espA – T3SS translocator protein EspA, Citrobacter rodentium

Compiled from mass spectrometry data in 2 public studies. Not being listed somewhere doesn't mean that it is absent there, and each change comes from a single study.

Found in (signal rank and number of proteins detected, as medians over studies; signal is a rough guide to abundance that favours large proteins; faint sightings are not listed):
- colon epithelium (Mus musculus with Citrobacter rodentium) | #4400 of 6300 (1 study)

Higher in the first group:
- EpCAM+ colonic epithelial cells sorted from distal colon of C57BL/6 mice | wild-type C. rodentium-attached cells (6 dpi) vs uninfected | 22× (n=3)
- EpCAM+ colonic epithelial cells sorted from distal colon of C57BL/6 mice | CRM12 C. rodentium-attached cells (6 dpi) vs uninfected | 7.7× (n=3)
- EpCAM+ colonic epithelial cells sorted from distal colon of C57BL/6 mice | C. rodentium-attached vs non-attached cells, wild-type infection at 6 dpi | 8.8× (n=3)
- EpCAM+ colonic epithelial cells sorted from distal colon of C57BL/6 mice | C. rodentium-attached vs non-attached cells, CRM12 infection at 6 dpi | 4.5× (n=3)